== Protein Jade-3 (Jade3), Mus musculus ==

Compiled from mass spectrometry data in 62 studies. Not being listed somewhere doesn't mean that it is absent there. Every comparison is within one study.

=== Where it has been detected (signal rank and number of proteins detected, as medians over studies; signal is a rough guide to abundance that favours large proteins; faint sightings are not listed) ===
  CGR8 cells; no. 1600 of 6000 (1 study)
  spermatocytes; no. 2600 of 7000 (1 study)
  MEF cells; no. 2300 of 5100 (1 study)
  cancer-associated fibroblasts; no. 2500 of 5500 (1 study)
  IMG microglial cells; no. 3200 of 7800 (2 studies, 1300 to 5000)
  cytotoxic T cells; no. 3000 of 6800 (2 studies, 2700 to 3200)
  testis; no. 3700 of 8900 (2 studies, 2800 to 4600)
  Th2 cells; no. 3800 of 7200 (1 study)
  posterior presomitic mesoderm; no. 3900 of 7400 (1 study)
  embryonic stem cells; no. 3400 of 5600 (15 studies, middle half 2800 to 4100)
  anterior presomitic mesoderm; no. 3900 of 7500 (1 study)
  CD8 T cells; no. 3900 of 7300 (2 studies, 2700 to 5100)
  spermatogonia; no. 3900 of 7300 (1 study)
  somites; no. 4000 of 7500 (1 study)
  ML-1 cells; no. 3900 of 7000 (1 study)
  activated CD4+ T cells; no. 3300 of 4800 (1 study)
  blood progenitor cells; no. 4400 of 8300 (1 study)
  pluripotent stem cells; no. 4100 of 7000 (1 study)
  gastruloids; no. 3500 of 5000 (1 study)
  T cells; no. 4400 of 7400 (1 study)
  B cells; no. 4400 of 7500 (1 study)
  embryo; no. 3900 of 5700 (1 study)
  head; no. 4000 of 5800 (1 study)
  immortalized bone marrow-derived macrophages; no. 4100 of 6300 (1 study)
  embryonic fibroblasts; no. 4700 of 7700 (3 studies, 4400 to 4900)
  N9 microglia; no. 4300 of 6300 (1 study)
  pancreatic islets; no. 5000 of 8500 (2 studies, 4300 to 5600)
  mini-oocytes; no. 4200 of 6000 (1 study)
  lymph node T cells; no. 4700 of 7000 (1 study)
  hepatoma cells; no. 5300 of 8600 (1 study)
  ovary; no. 5200 of 7900 (1 study)
  MIN6 cells; no. 5500 of 8300 (1 study)

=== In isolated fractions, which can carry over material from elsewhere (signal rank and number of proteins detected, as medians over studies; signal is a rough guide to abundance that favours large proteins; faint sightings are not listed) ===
  embryonic stem cells, chromatin; no. 1100 of 6100 (2 studies, 740 to 1400)
  embryonic stem cells, mitotic chromosomes; no. 870 of 3100 (1 study)

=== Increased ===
  B cells purified from lymph nodes of adult C57BL/6 mice; anti-CD40 + IL-4 (40 h) vs naive: quantified only in CD40 + IL-4 (n=3)
  B cells purified from lymph nodes of adult C57BL/6 mice; anti-IgM (40 h) vs naive: quantified only in IgM (n=3)
  B cells purified from lymph nodes of adult C57BL/6 mice; anti-IgM + anti-CD40 (40 h) vs naive: quantified only in IgM + CD40 (n=3)
  B cells purified from lymph nodes of adult C57BL/6 mice; anti-IgM + anti-CD40 + IL-4 (40 h) vs naive: quantified only in IgM + CD40 + IL-4 (n=3)
  B cells purified from lymph nodes of adult C57BL/6 mice; anti-IgM + IL-4 (40 h) vs naive: quantified only in IgM + IL-4 (n=3)
  CD8+ T cells from wild-type mice; CD3/CD28 stimulation for 48 h vs not stimulated, Foxk1 knockout: 2.2-fold (n=4)
  EpCAM+ colonic epithelial cells sorted from distal colon of C57BL/6 mice; wild-type C. rodentium-attached cells (6 dpi) vs uninfected: 1.4-fold (n=3)
  mouse embryonic fibroblasts and early iPSC colonies during reprogramming with Yamanaka factors; day 3 vs day 0 of reprogramming, wild-type: 2.5-fold (n=3)
  mouse embryonic fibroblasts and early iPSC colonies during reprogramming with Yamanaka factors; day 3 vs day 0 of reprogramming, CYLD-deficient: 1.5-fold (n=3)
  mouse E14Tg2a embryonic stem cells; epiblast-like stem cells (72 h) vs 2iL ground state: 2.4-fold (n=3)
  mouse Hepa1-6 hepatoma cells; 6-AN/Cys@ZIF-8 (24 h) vs untreated: 1.6-fold (n=4)
  mouse MH22a hepatoma cells; tirapazamine-resistant subline (kept in 5 µM tirapazamine) vs parental line: 1.4-fold (n=3)
  mouse NIH-3T3 fibroblasts; valinomycin vs vehicle: quantified only in Valinomycin (n=3)

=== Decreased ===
  splenic CD23+ B cells from mice, purified and stimulated in vitro; TLR9 ligand added vs none, in Rock1 knockout B cells stimulated with anti-IgM and anti-CD40: 1.3-fold (n=4)
  cultured Kras-driven mouse cancer cells (PMXS vector control line); 24 h starvation vs untreated: 1.3-fold (n=3)
  mouse E14Tg2a embryonic stem cells; serum/LIF steady state vs 2iL ground state: 2.8-fold (n=3)
  mouse EPP2 pancreatic cancer cells with doxycycline-induced Cas9; Ctu1 knockout vs control, both with 50 nM rapamycin: 1.7-fold (n=5)
  mouse EPP2 pancreatic cancer cells with doxycycline-induced Cas9; 50 nM rapamycin (40 h) vs DMSO in Ctu1 knockout cells: 1.7-fold (n=5)
  mouse embryonic stem cell-derived gastruloids; 96 h vs 0 h: 1.6-fold (n=3)
  sorted male germ cells from mouse testis; early pachytene vs zygotene spermatocytes: 2.5-fold (n=3)

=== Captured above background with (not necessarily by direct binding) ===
  anti-HA pull-downs from mouse B3 pre-B cells; HA-IKZF1 wild-type pull-down vs control cells pull-down: 12-fold (n=3)
  streptavidin pull-downs of biotinylated proteins from S-phase synchronized mouse NIH3T3 cells; POLE3-TurboID pull-down vs control: 4.3-fold (n=2)

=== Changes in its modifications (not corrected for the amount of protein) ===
  S566 phosphorylation (Q6IE82): mouse 3T3-L1 adipocytes differentiated in culture; TNF vs untreated, both insulin-stimulated: 3-fold lower (n=4)
  S566 phosphorylation (Q6IE82): mouse 3T3-L1 adipocytes differentiated in culture; TNF vs untreated, both unstimulated: 2.3-fold lower (n=4)
  S570 phosphorylation (Q6IE82): mouse 3T3-L1 adipocytes differentiated in culture; TNF vs untreated, both insulin-stimulated: 3.8-fold lower (n=4)
  S570 phosphorylation (Q6IE82): mouse 3T3-L1 adipocytes differentiated in culture; TNF vs untreated, both unstimulated: 2.5-fold lower (n=4)
  S774 and/or S776 phosphorylation (Q6IE82): mouse 3T3-L1 adipocytes differentiated in culture; dexamethasone vs untreated, both insulin-stimulated: 1.7-fold higher (n=4)
  S774 and/or S776 phosphorylation (Q6IE82): mouse 3T3-L1 adipocytes differentiated in culture; dexamethasone vs untreated, both unstimulated: 1.6-fold higher (n=4)